Title: PE P-40:1

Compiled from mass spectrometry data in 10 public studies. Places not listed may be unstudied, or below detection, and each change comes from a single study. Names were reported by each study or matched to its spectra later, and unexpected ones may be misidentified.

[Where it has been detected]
blood plasma (Homo sapiens) — 3 studies
sciatic nerve (Mus musculus) — 3 studies
blood plasma (Mus musculus) — 2 studies
kidney (Mus musculus) — 2 studies
GSC 8-11 cells (Homo sapiens) — 1 study
22Rv1 cells (Homo sapiens) — 1 study
umbilical cord blood plasma (Homo sapiens) — 1 study
cord blood plasma (Homo sapiens) — 1 study
retina (Mus musculus) — 1 study
dorsal root ganglion (Mus musculus) — 1 study
cerebral cortex (Mus musculus) — 1 study
blood plasma (Rattus norvegicus) — 1 study

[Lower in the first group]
blood plasma of male C57BL/6 mice; diet reversal to 10% fat vs continued high-fat diet, at 24 weeks: 2.1-fold (n=8)
blood plasma of male C57BL/6 mice; diet reversal to 10% fat vs continued high-fat diet, both with streptozotocin, at 24 weeks: 3.4-fold (n=9)
dorsal root ganglia of male C57BL/6 mice; high-fat diet vs control diet, at 16 weeks: 1.6-fold (n=10)
sciatic nerve of mice; db/db diabetic vs db/m control: 1.6-fold (n=10)